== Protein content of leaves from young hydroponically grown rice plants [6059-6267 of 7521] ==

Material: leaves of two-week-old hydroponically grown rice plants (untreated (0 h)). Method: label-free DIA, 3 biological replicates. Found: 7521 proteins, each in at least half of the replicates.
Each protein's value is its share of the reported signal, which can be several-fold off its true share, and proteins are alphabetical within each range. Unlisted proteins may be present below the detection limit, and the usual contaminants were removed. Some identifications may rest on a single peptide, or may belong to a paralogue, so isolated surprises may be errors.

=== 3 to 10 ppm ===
gene_name	accession	description
ABCG43	Q8GU86	ABC transporter G family member 43
ACR2.1	Q336V5	Arsenate reductase 2.1
ARF16	A3B9A0	Auxin response factor 16
B9FFV3	B9FFV3	cDNA clone:J013028F13, full insert sequence
CPK15	Q6I587	Calcium-dependent protein kinase 15
EXLA1	Q10S70	Expansin-like A1
EXPA10	Q7XUD0	Expansin-A10
FH16	A3AB67	Formin-like protein 16
GOS2	Q0D5W6	Protein translation factor SUI1 homolog
HSP81-2	Q69QQ6	Heat shock protein 81-2
IRL8	Q7XDQ7	Plant intracellular Ras-group-related LRR protein 8
KATNA1	Q7F041	Katanin p60 ATPase-containing subunit A1
KINUB	Q5VQ09	Kinesin-like protein KIN-UB
LOC_Os03g55874	Q10EJ0	H(+)-transporting two-sector ATPase
LOC_Os10g38030	A3C6M2	Post-GPI attachment to proteins factor 3
LOC_Os11g18170	A3CAI7	Glutathione peroxidase
OJ1008_E02.13	Q6ZG72	Uncharacterized protein
OJ1057_D08.26	Q6KAC2	ATP-dependent Clp protease ATP-binding subunit ClpX1 (CLPX)
OJ1118_A06.13-1	A0A0P0XHE9	Peroxisomal targeting signal 1 receptor
OJ1233_A01.26-1	B9F593	Os02g0312500 protein
OJ1294_G06.18	A0A0P0XM43	Ribulose-1,5 bisphosphate carboxylase/oxygenase large subunit N-methyltransferase, chloroplast
OJ1361_E02.102	A3BH47	Os07g0177300 protein
OJ1364E02.5	Q10NL0	phosphopyruvate hydratase
OJ1634_H04.119	A0A0P0X6F7	Os07g0463400 protein
Os01g0118700	A0A8J8XMD0	HGA6
Os01g0158000	Q9FYP9	Importin subunit alpha-2
Os01g0215000	Q7F6Q4	Os01g0215000 protein
Os01g0337600	Q5Z8F2	Os01g0337600 protein
Os01g0513100	Q0JMD4	Probable protein phosphatase 2C 3
Os01g0551800	Q0JM06	Os01g0551800 protein
Os01g0588700	A0A0P0V4N1	Splicing factor YJU2
Os01g0626100	A0A0P0V5H2	Os01g0626100 protein
Os01g0626300	A0A0P0V5F6	Os01g0626300 protein
Os01g0688200	A0A0P0V6T5	Os01g0688200 protein
Os01g0691600	A0A0N7KDJ7	DNA helicase
Os01g0692600	A0A0P0V6X6	Os01g0692600 protein
Os01g0709400	A0A0P0V787	Os01g0709400 protein
Os01g0758300	A0A0P0V8E0	phosphoenolpyruvate carboxylase
Os01g0761300	Q5JMG5	Os01g0761300 protein
Os01g0875500	Q5N8X6	Beta-galactosidase 3
Os01g0891300	A0A9K3Y7B5	Allyl alcohol dehydrogenase
Os01g0923300	A0A0P0VCA1	Os01g0923300 protein
Os02g0101100	B9F1N3	Os02g0101100 protein
Os02g0133900	Q6Z6I1	Os02g0133900 protein
Os02g0150100	Q0E3X4	DEAD-box ATP-dependent RNA helicase 35A
Os02g0177800	A0A0P0VFK1	Calmodulin-binding protein
Os02g0180000	Q6ETK3	Probable protein phosphatase 2C 11
Os02g0229400	A3A4S7	Os02g0229400 protein
Os02g0315400	B7EJL0	Dentritic cell 2 protein<DC2 protein
Os02g0467700	A0A0P0VIV0	Os02g0467700 protein
Os02g0502500	Q6K6D3	Os02g0502500 protein
Os02g0556800	Q0E0E1	Os02g0556800 protein
Os02g0581300	Q6EUN0	ASC1-like protein 1
Os02g0600400	B9F0X3	Glucose-6-phosphate 1-dehydrogenase
Os02g0606300	A0A0P0VLQ4	Os02g0606300 protein
Os02g0634600	Q0DZB1	Os02g0634600 protein
Os02g0673301	A0A0P0VN22	Os02g0673301 protein
Os02g0706500	Q6YV37	Os02g0706500 protein
Os02g0732700	B9F2K2	Os02g0732700 protein
Os02g0749800	A0A0P0VPN1	Os02g0749800 protein
Os02g0799300	A0A0N7KG95	Os02g0799300 protein
Os02g0806700	A0A0P0VQY0	Os02g0806700 protein
Os02g0816300	A0A0N7KGB7	Os02g0816300 protein
Os02g0816800	Q6K6A4	Os02g0816800 protein
Os02g0831100	Q6K977	Zinc finger CCCH domain-containing protein 19
Os03g0123600	A0A8J8YKG7	Os03g0123600 protein
Os03g0126300	A0A0N7KGI1	Os03g0126300 protein
Os03g0198300	A0A8J8YCG8	Os03g0198300 protein
Os03g0200700	A3AF61	SURF1-like protein
Os03g0223100	Q0DTV1	Os03g0223100 protein
Os03g0262100	A0A8J8YG24	Os03g0262100 protein
Os03g0309000	A0A8J8YD37	Os03g0309000 protein
Os03g0351300	A0A8J8YCW1	Beta-amylase
Os03g0359000	A0A8J8XLR0	Os03g0359000 protein
Os03g0370250	Q10KU2	Os03g0370250 protein
Os03g0612600	Q10GV2	Os03g0612600 protein
Os03g0619600	Q6AV22	B3 domain-containing protein Os03g0619600
Os03g0672400	Q0DPQ0	Os03g0672400 protein
Os03g0708800	A0A0N7KHX1	Os03g0708800 protein
Os03g0715500	B9FB77	Os03g0715500 protein
Os03g0748000	A0A8J8XWM1	YTH domain-containing family protein
Os03g0755000	Q0DNG4	non-specific serine/threonine protein kinase
Os03g0853800	A0A0P0W5N1	Os03g0853800 protein
Os04g0105400	A0A0P0W5Y3	Os04g0105400 protein
Os04g0105500	Q7XMI0	UMP-CMP kinase 2
Os04g0195000	A0A5S6R7C8	Vacuolar protein sorting-associated protein 41 homolog
Os04g0359100	Q0JDX5	OSJNBa0018J19.11 protein
Os04g0388800	Q7XKR2	Os04g0388800 protein
Os04g0396800	Q0JDL0	Carboxypeptidase
Os04g0397500	Q7XLG9	OSJNBa0039C07.7 protein
Os04g0462300	A0A0P0WB09	OSJNBa0072F16.18 protein
Os04g0471300	A0A0P0WBS6	OSJNBa0089K21.10 protein
Os04g0481100	B9FFR9	galactinol--sucrose galactosyltransferase
Os04g0508100	A0A0P0WCL9	OSJNBa0043L24.15 protein
Os04g0551200	B9FGG9	Malate dehydrogenase
Os04g0602200	B9FCB5	Os04g0602200 protein
Os04g0606500	A0A0P0WEI4	OSJNBa0035M09.9 protein
Os04g0649900	A3AY30	OSJNBb0059K02.7 protein
Os04g0659400	A0A0P0WFY1	Os04g0659400 protein
Os04g0683900	A0A0P0WGJ3	AT-hook motif nuclear-localized protein
Os05g0149200	Q0DKQ4	Os05g0149200 protein
Os05g0168800	Q0DKF2	Os05g0168800 protein
Os05g0241000	B9FNF5	Os05g0241000 protein
Os05g0257100	A0A0P0WJX2	non-specific serine/threonine protein kinase
Os05g0343400	B9FGZ8	Os05g0343400 protein
Os05g0499500	B7FA11	Os05g0499500 protein
Os05g0529400	B9FH28	Os05g0529400 protein
Os05g0579000	A0A0P0WQZ1	Os05g0579000 protein
Os06g0106100	A3B7L1	Os06g0106100 protein
Os06g0181100	A0A0N7KLM9	Os06g0181100 protein
Os06g0224400	A0A0P0WUK5	Mitochondrial transcription termination factor-like
Os06g0236900	Q67V78	tRNA (guanine-N(7)-)-methyltransferase
Os06g0310200	A0A0N7KM00	Os06g0310200 protein
Os06g0580100	A0A0P0WY18	Os06g0580100 protein
Os06g0593800	A0A0P0WYH9	Glycosyltransferase
Os06g0680700	A0A0P0X0D2	Cytochrome P450
Os06g0697600	A3BF10	AAA-type ATPase-like
Os06g0707100	A0A5S6R9H5	Protein DETOXIFICATION
Os07g0119800	A0A0P0X230	Os07g0119800 protein
Os07g0173700	A0A0P0X2Z9	Os07g0173700 protein
Os07g0203700	B9FW30	Os07g0203700 protein
Os07g0243100	A0A0N7KN69	Mitochondrial import inner membrane translocase subunit
Os07g0264800	A0A0P0X4Z5	Os07g0264800 protein
Os07g0301200	Q6YS30	DEAD-box ATP-dependent RNA helicase 5
Os07g0490600	A0A0P0X698	Os07g0490600 protein
Os07g0577300	A0A0P0X844	Os07g0577300 protein
Os07g0603900	A0A0P0X920	Os07g0603900 protein
Os07g0646100	Q8H2T0	Probable protein phosphatase 2C 65
Os07g0647900	Q5K5B6	DEAD-box ATP-dependent RNA helicase 57
Os07g0694500	A0A0P0XAJ4	Os07g0694500 protein
Os07g0694800	A0A0N7KP43	Os07g0694800 protein
Os08g0102700	A0A0P0XB99	Harpin-induced protein 1 family (HIN1)-like
Os08g0510800	Q0J4J2	Os08g0510800 protein
Os08g0557800	A0A0P0XI81	Fatty acyl-CoA reductase
Os09g0250700	B9G2C4	ABC1 family protein-like
Os09g0296400	A0A0P0XKW6	Os09g0296400 protein
Os09g0370200	A3BY59	Os09g0370200 protein
Os09g0461500	A3BZL9	Os09g0461500 protein
Os09g0508300	A0A8J8Y074	S-acyltransferase
Os09g0569200	A0A0N7KRA8	Beta-amylase
Os10g0396300	A0A8J8Y9L6	Os10g0396300 protein
Os10g0512400	Q0IWF8	Os10g0512400 protein
Os11g0139500	Q2QY16	Os11g0139500 protein
Os11g0206700	A0A8J8YS61	Os11g0206700 protein
Os11g0247300	A0A0N7KSP9	Os11g0247300 protein
Os11g0588300	A3CCZ8	Os11g0588300 protein
Os11g0702100	A0A0P0Y5Q7	Chitinase III C10701-rice
Os12g0135800	Q2QY19	Os12g0135800 protein
Os12g0176700	B9GC50	Os12g0176700 protein
Os12g0242900	B9GCK2	DNA polymerase alpha subunit B
Os12g0430900	A0A0N7KTY8	Os12g0430900 protein
OSJNBb0015K05.7	A0A0P0XW11	Os10g0508100 protein
OsJ_01196	A0A8J8XEE7	Mediator of RNA polymerase II transcription subunit 27
OsJ_02589	A0A8J8XRK9	GDSL esterase/lipase
OsJ_03106	B9EYY5	Symplekin
OsJ_04873	A3A1U5	Uncharacterized protein
OsJ_05721	A3A424	Uncharacterized protein
OsJ_07181	B9F0M3	Protein kinase domain-containing protein
OsJ_08477	A3ABL7	Methionine aminopeptidase
OsJ_08808	A3ACI4	PB1 domain-containing protein
OsJ_09158	B9FAF6	Protein kinase domain-containing protein
OsJ_09166	A0A8J8XNL9	pyridoxal 5'-phosphate synthase
OsJ_09642	B9F5I0	Tubulin-tyrosine ligase family protein, expressed
OsJ_10217	B9F754	Importin N-terminal domain-containing protein
OsJ_10304	B9F7A0	CHCH domain-containing protein
OsJ_12320	B9FB59	non-specific serine/threonine protein kinase
OsJ_14635	B9FEY5	U5 small nuclear ribonucleoprotein TSSC4
OsJ_15660	B9FGF1	ELMO domain-containing protein
OsJ_17088	B9FH64	Uncharacterized protein
OsJ_17510	B9FN20	Ubiquitin-like protease family profile domain-containing protein
OsJ_17593	B9FJ36	ABC transporter domain-containing protein
OsJ_18710	A0A8J8XU09	Uncharacterized protein
OsJ_19055	B9FK76	Uncharacterized protein
OsJ_20624	A3B9R4	RRM-containing protein
OsJ_20851	A3BAC7	Uncharacterized protein
OsJ_21940	B9FU38	Uncharacterized protein
OsJ_22013	Q69XU9	Guanine nucleotide-exchange protein GEP2
OsJ_22305	B9FQE7	Lon N-terminal domain-containing protein
OsJ_23874	B9FWP5	Uncharacterized protein
OsJ_25066	A3BM16	Uncharacterized protein
OsJ_25321	A3BMQ3	Alpha/beta hydrolase fold-3 domain-containing protein
OsJ_26310	B9FZG0	Aconitate hydratase
OsJ_26412	B9FZL1	MBD domain-containing protein
OsJ_31300	B9G5F9	CG-1 domain-containing protein
OsJ_34409	A0A8J8YQJ0	Thioredoxin domain-containing protein
OsJ_34450	A3CCU7	Disease resistance N-terminal domain-containing protein
OsJ_34979	A0A8J8XXY6	Peroxidase
OsJ_35339	A3CF97	TFIIS N-terminal domain-containing protein
OsJ_36276	A0A8J8YEB3	OBERON-like protein
OsJ_36399	A3CI64	FAD dependent oxidoreductase domain-containing protein
OsJ_36751	B9GE35	WRKY domain-containing protein
P0015C07.37-1	A3BNU6	Transmembrane protein 18
P0029C06.13-1	A0A0P0WYI8	BRI1-KD interacting protein 118
P0046G12.50-1	A0A0P0XNR9	Lecithin diacylglycerol cholesterol acyltransferase
P0459H02.14	A0A0P0WWF0	HEN4
P0496C02.128	A0A0P0XA22	Os07g0661400 protein
P0538C01.11	A0A0P0WRR9	Uncharacterized protein
P0624B04.5-1	Q0DEK1	Nodulin
P0692C11.22-1	A0A979HLA1	MAPK activating protein-like
P58A	A0A0P0VG31	DnaJ protein P58IPK homolog A
P5CS2	Q941T1	Delta-1-pyrroline-5-carboxylate synthase 2
PDIL5-3	Q0E0I1	Protein disulfide isomerase-like 5-3
PDRP1	Q8GVP6	Probable pyruvate, phosphate dikinase regulatory protein, chloroplastic
PLP2	Q6ZJD3	Patatin-like protein 2
PRMT6.1	Q7XKC0	Probable protein arginine N-methyltransferase 6.1
RAPTOR1/RAPTOR2	C7J8E5	Regulatory-associated protein of TOR 1
RSH1	Q9AYT5	Putative GTP diphosphokinase RSH1, chloroplastic
SCAMP1	Q8H5X5	Secretory carrier-associated membrane protein 1
XXT1	Q10MQ0	Probable xyloglucan 6-xylosyltransferase 1